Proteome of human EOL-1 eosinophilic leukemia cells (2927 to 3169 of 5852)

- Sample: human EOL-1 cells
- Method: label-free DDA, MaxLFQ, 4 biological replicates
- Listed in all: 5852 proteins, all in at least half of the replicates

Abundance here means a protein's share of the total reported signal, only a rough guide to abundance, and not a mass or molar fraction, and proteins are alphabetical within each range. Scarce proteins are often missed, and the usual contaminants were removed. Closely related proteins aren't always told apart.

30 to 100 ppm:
- ADD2 (Beta-adducin)
- AGA (N(4)-(beta-N-acetylglucosaminyl)-L-asparaginase)
- ALAD (Delta-aminolevulinic acid dehydratase)
- ANAPC7 (Anaphase-promoting complex subunit 7)
- ANKLE2 (Ankyrin repeat and LEM domain-containing protein 2)
- APOBEC3C (DNA dC->dU-editing enzyme APOBEC-3C)
- ARHGAP18 (Rho GTPase-activating protein 18)
- ARRB2 (Beta-arrestin-2)
- ASF1A (Histone chaperone ASF1A)
- ATP6V1F (V-type proton ATPase subunit F)
- AURKB (Aurora kinase B)
- BAG5 (BAG family molecular chaperone regulator 5)
- BLOC1S5 (Biogenesis of lysosome-related organelles complex 1 subunit 5)
- BNIP1 (Vesicle transport protein SEC20)
- BUD31 (Protein BUD31 homolog)
- C2CD5 (C2 domain-containing protein 5)
- C8orf33 (UPF0488 protein C8orf33)
- CALCOCO2 (Calcium-binding and coiled-coil domain-containing protein 2)
- CAPN7 (Calpain-7)
- CARD8 (Caspase recruitment domain-containing protein 8)
- CCM2 (Cerebral cavernous malformations 2 protein)
- CDC123 (Translation initiation factor eIF2 assembly protein)
- CDC23 (Cell division cycle protein 23 homolog)
- CDK13 (Cyclin-dependent kinase 13)
- CHAF1B (Chromatin assembly factor 1 subunit B)
- CHCHD4 (Mitochondrial intermembrane space import and assembly protein 40)
- CIAO2B (Cytosolic iron-sulfur assembly component 2B)
- CKAP2 (Cytoskeleton-associated protein 2)
- CNTRL (Centriolin)
- COA6 (Cytochrome c oxidase assembly factor 6 homolog)
- COIL (Coilin)
- COMMD1 (COMM domain-containing protein 1)
- CRTAP (Cartilage-associated protein)
- CYB5R1 (NADH-cytochrome b5 reductase 1)
- DDX3Y (ATP-dependent RNA helicase DDX3Y)
- DHCR24 (Delta(24)-sterol reductase)
- DHPS (Deoxyhypusine synthase)
- DHRS7 (Dehydrogenase/reductase SDR family member 7)
- DUSP12 (Dual specificity protein phosphatase 12)
- ECI2 (Enoyl-CoA delta isomerase 2)
- EED (Polycomb protein EED)
- EHMT2 (Histone-lysine N-methyltransferase EHMT2)
- EMSY (BRCA2-interacting transcriptional repressor EMSY)
- EXOC1 (Exocyst complex component 1)
- EXOC8 (Exocyst complex component 8)
- EXOSC2 (Exosome complex component RRP4)
- FAM91A1 (Protein FAM91A1)
- FASTKD2 (FAST kinase domain-containing protein 2, mitochondrial)
- GDE1 (Glycerophosphodiester phosphodiesterase 1)
- GGA3 (ADP-ribosylation factor-binding protein GGA3)
- GLRX5 (Glutaredoxin-related protein 5, mitochondrial)
- GMPR2 (GMP reductase 2)
- GNA15 (Guanine nucleotide-binding protein subunit alpha-15)
- GNAQ (Guanine nucleotide-binding protein G(q) subunit alpha)
- GTF2E1 (General transcription factor IIE subunit 1)
- GTPBP10 (GTP-binding protein 10)
- HDDC3 (Guanosine-3',5'-bis(diphosphate) 3'-pyrophosphohydrolase MESH1)
- HEXIM1 (Protein HEXIM1)
- HIBADH (3-hydroxyisobutyrate dehydrogenase, mitochondrial)
- HLTF (Helicase-like transcription factor)
- HPF1 (Histone PARylation factor 1)
- HSPA4L (Heat shock 70 kDa protein 4L)
- IL16 (Pro-interleukin-16)
- IPO8 (Importin-8)
- IRF3 (Interferon regulatory factor 3)
- ISOC1 (Isochorismatase domain-containing protein 1)
- LIMA1 (LIM domain and actin-binding protein 1)
- LUZP1 (Leucine zipper protein 1)
- MAIP1 (m-AAA protease-interacting protein 1, mitochondrial)
- MAP2K4 (Dual specificity mitogen-activated protein kinase kinase 4)
- MAP3K20 (Mitogen-activated protein kinase kinase kinase 20)
- MAVS (Mitochondrial antiviral-signaling protein)
- MCFD2 (Multiple coagulation factor deficiency protein 2)
- MED23 (Mediator of RNA polymerase II transcription subunit 23)
- MFN2 (Mitofusin-2)
- MON2 (Protein MON2 homolog)
- MOV10 (Helicase MOV-10)
- MRPL2 (Large ribosomal subunit protein uL2m)
- MRPL42 (Large ribosomal subunit protein mL42)
- MRPL58 (Large ribosomal subunit protein mL62)
- MRPS10 (Small ribosomal subunit protein uS10m)
- MRPS18B (Small ribosomal subunit protein mS40)
- MRPS26 (Small ribosomal subunit protein mS26)
- MRPS28 (Small ribosomal subunit protein bS1m)
- MRRF (Ribosome-recycling factor, mitochondrial)
- MTO1 (5-taurinomethyluridine-[tRNA] synthase subunit MTO1, mitochondrial)
- NAPG (Gamma-soluble NSF attachment protein)
- NCBP3 (Nuclear cap-binding protein subunit 3)
- NDUFAF7 (Protein arginine methyltransferase NDUFAF7, mitochondrial)
- NDUFB1 (NADH dehydrogenase [ubiquinone] 1 beta subcomplex subunit 1)
- NDUFS4 (NADH dehydrogenase [ubiquinone] iron-sulfur protein 4, mitochondrial)
- NELFE (Negative elongation factor E)
- NGLY1 (Peptide-N(4)-(N-acetyl-beta-glucosaminyl)asparagine amidase)
- NOL7 (U3 small nucleolar RNA-associated protein NOL7)
- NOL8 (Nucleolar protein 8)
- NOM1 (Nucleolar MIF4G domain-containing protein 1)
- NRBP1 (Nuclear receptor-binding protein)
- NUBP1 (Cytosolic Fe-S cluster assembly factor NUBP1)
- NUDT9 (ADP-ribose pyrophosphatase, mitochondrial)
- OAT (Ornithine aminotransferase, mitochondrial)
- OGA (Protein O-GlcNAcase)
- OTUD4 (OTU domain-containing protein 4)
- PAIP2 (Polyadenylate-binding protein-interacting protein 2)
- PCNT (Pericentrin)
- PDLIM5 (PDZ and LIM domain protein 5)
- PFDN4 (Prefoldin subunit 4)
- PHKA2 (Phosphorylase b kinase regulatory subunit alpha, liver isoform)
- PIK3C3 (Phosphatidylinositol 3-kinase catalytic subunit type 3)
- PITPNA (Phosphatidylinositol transfer protein alpha isoform)
- POLA2 (DNA polymerase alpha subunit B)
- POLD3 (DNA polymerase delta subunit 3)
- POLR3A (DNA-directed RNA polymerase III subunit RPC1)
- PPHLN1 (Periphilin-1)
- PPME1 (Protein phosphatase methylesterase 1)
- PPP1R2/PPP1R2B (Protein phosphatase inhibitor 2)
- PRCC (Proline-rich protein PRCC)
- PRPF39 (Pre-mRNA-processing factor 39)
- PTPN12 (Tyrosine-protein phosphatase non-receptor type 12)
- PTRH2 (Peptidyl-tRNA hydrolase 2, mitochondrial)
- RAB34 (Ras-related protein Rab-34)
- RAF1 (RAF proto-oncogene serine/threonine-protein kinase)
- RBBP5 (Retinoblastoma-binding protein 5)
- RBM19 (Probable RNA-binding protein 19)
- REXO2 (Oligoribonuclease, mitochondrial)
- RIOK1 (Serine/threonine-protein kinase RIO1)
- RMDN1 (Regulator of microtubule dynamics protein 1)
- RNF2 (E3 ubiquitin-protein ligase RING2)
- RNF214 (RING finger protein 214)
- RPUSD2 (Pseudouridylate synthase RPUSD2)
- RRP8 (Ribosomal RNA-processing protein 8)
- RXRB (Retinoic acid receptor RXR-beta)
- SAP130 (Histone deacetylase complex subunit SAP130)
- SHMT1 (Serine hydroxymethyltransferase, cytosolic)
- SLC39A7 (Zinc transporter SLC39A7)
- SMAD3 (Mothers against decapentaplegic homolog 3)
- SMAP1 (Stromal membrane-associated protein 1)
- SMARCAD1 (SWI/SNF-related matrix-associated actin-dependent regulator of chromatin subfamily A containing DEAD/H box 1)
- SNF8 (Vacuolar-sorting protein SNF8)
- SPAG7 (Sperm-associated antigen 7)
- SPTLC2 (Serine palmitoyltransferase 2)
- SRP19 (Signal recognition particle 19 kDa protein)
- SYAP1 (Synapse-associated protein 1)
- TAB1 (TGF-beta-activated kinase 1 and MAP3K7-binding protein 1)
- TACO1 (Translational activator of cytochrome c oxidase 1)
- TCIRG1 (V-type proton ATPase 116 kDa subunit a 3)
- TDRD7 (Tudor domain-containing protein 7)
- TERF2 (Telomeric repeat-binding factor 2)
- TGOLN2 (Trans-Golgi network integral membrane protein 2)
- THOC7 (THO complex subunit 7)
- THUMPD3 (tRNA (guanine(6)-N(2))-methyltransferase THUMP3)
- TK1 (Thymidine kinase)
- TOM1 (Target of Myb1 membrane trafficking protein)
- TOR1AIP2 (Torsin-1A-interacting protein 2)
- TRAF2 (TNF receptor-associated factor 2)
- TUBB2B (Tubulin beta-2B chain)
- UBE2Q1 (Ubiquitin-conjugating enzyme E2 Q1)
- UBE2S (Ubiquitin-conjugating enzyme E2 S)
- UBE2Z (Ubiquitin-conjugating enzyme E2 Z)
- UPF3B (Regulator of nonsense transcripts 3B)
- URB2 (Unhealthy ribosome biogenesis protein 2 homolog)
- USP11 (Ubiquitin carboxyl-terminal hydrolase 11)
- USP22 (Ubiquitin carboxyl-terminal hydrolase 22)
- UTP25 (U3 small nucleolar RNA-associated protein 25 homolog)
- VAC14 (Protein VAC14 homolog)
- VPS28 (Vacuolar protein sorting-associated protein 28 homolog)
- ZMYND8 (MYND-type zinc finger-containing chromatin reader ZMYND8)
- ZNF787 (Zinc finger protein 787)
- ZZEF1 (Zinc finger ZZ-type and EF-hand domain-containing protein 1)

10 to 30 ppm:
- ACTR8 (Actin-related protein 8)
- ALG1 (Chitobiosyldiphosphodolichol beta-mannosyltransferase)
- ARL6IP4 (ADP-ribosylation factor-like protein 6-interacting protein 4)
- ARMC10 (Armadillo repeat-containing protein 10)
- ATP11C (Phospholipid-transporting ATPase IG)
- ATP2B1 (Plasma membrane calcium-transporting ATPase 1)
- ATRX (Transcriptional regulator ATRX)
- ATXN2 (Ataxin-2)
- BABAM2 (BRISC and BRCA1-A complex member 2)
- BAZ2B (Bromodomain adjacent to zinc finger domain protein 2B)
- BPNT2 (Golgi-resident adenosine 3',5'-bisphosphate 3'-phosphatase)
- CCDC86 (Coiled-coil domain-containing protein 86)
- CDK5 (Cyclin-dependent kinase 5)
- CDKN2C (Cyclin-dependent kinase 4 inhibitor C)
- CMSS1 (Protein CMSS1)
- CNOT11 (CCR4-NOT transcription complex subunit 11)
- DCP1A (mRNA-decapping enzyme 1A)
- DDX55 (ATP-dependent RNA helicase DDX55)
- DHCR7 (7-dehydrocholesterol reductase)
- DHX37 (Probable ATP-dependent RNA helicase DHX37)
- DPM3 (Dolichol-phosphate mannosyltransferase subunit 3)
- EP400 (E1A-binding protein p400)
- ERBIN (Erbin)
- ERGIC3 (Endoplasmic reticulum-Golgi intermediate compartment protein 3)
- FGD3 (FYVE, RhoGEF and PH domain-containing protein 3)
- FLYWCH2 (FLYWCH family member 2)
- GNE (Bifunctional UDP-N-acetylglucosamine 2-epimerase/N-acetylmannosamine kinase)
- GPATCH4 (G patch domain-containing protein 4)
- HDDC2 (5'-deoxynucleotidase HDDC2)
- HSF1 (Heat shock factor protein 1)
- IMPA2 (Inositol monophosphatase 2)
- INF2 (Inverted formin-2)
- INTS6 (Integrator complex subunit 6)
- INTS9 (Integrator complex subunit 9)
- IRAK4 (Interleukin-1 receptor-associated kinase 4)
- KBTBD11 (Kelch repeat and BTB domain-containing protein 11)
- LRRFIP2 (Leucine-rich repeat flightless-interacting protein 2)
- MARK2 (Serine/threonine-protein kinase MARK2)
- MRPL48 (Large ribosomal subunit protein mL48)
- NLE1 (Notchless protein homolog 1)
- NR2C2AP (Nuclear receptor 2C2-associated protein)
- NUMB (Protein numb homolog)
- NVL (Nuclear valosin-containing protein-like)
- OXR1 (Oxidation resistance protein 1)
- PCYT1A (Choline-phosphate cytidylyltransferase A)
- PGGT1B (Geranylgeranyl transferase type-1 subunit beta)
- PIN4 (Peptidyl-prolyl cis-trans isomerase NIMA-interacting 4)
- PNKP (Bifunctional polynucleotide phosphatase/kinase)
- PQBP1 (Polyglutamine-binding protein 1)
- RBM7 (RNA-binding protein 7)
- RCL1 (RNA 3'-terminal phosphate cyclase-like protein)
- RETSAT (All-trans-retinol 13,14-reductase)
- RLIG1 (RNA ligase 1)
- RPTOR (Regulatory-associated protein of mTOR)
- RPUSD3 (Mitochondrial mRNA pseudouridine synthase RPUSD3)
- RUNX1 (Runt-related transcription factor 1)
- SAR1B (Small COPII coat GTPase SAR1B)
- SDCBP (Syntenin-1)
- SNAP29 (Synaptosomal-associated protein 29)
- SUGP1 (SURP and G-patch domain-containing protein 1)
- TCF25 (Ribosome quality control complex subunit TCF25)
- TFCP2 (Alpha-globin transcription factor CP2)
- TLE3 (Transducin-like enhancer protein 3)
- TMEM30A (Cell cycle control protein 50A)
- TNFAIP8L2 (Tumor necrosis factor alpha-induced protein 8-like protein 2)
- TOMM22 (Mitochondrial import receptor subunit TOM22 homolog)
- TRAFD1 (TRAF-type zinc finger domain-containing protein 1)
- TRIP11 (Thyroid receptor-interacting protein 11)
- TSC22D4 (TSC22 domain family protein 4)
- UAP1 (UDP-N-acetylhexosamine pyrophosphorylase)
- UBE2E2 (Ubiquitin-conjugating enzyme E2 E2)
- USP8 (Ubiquitin carboxyl-terminal hydrolase 8)
- VWA8 (von Willebrand factor A domain-containing protein 8)
- WRNIP1 (ATPase WRNIP1)
- ZFP91 (E3 ubiquitin-protein ligase ZFP91)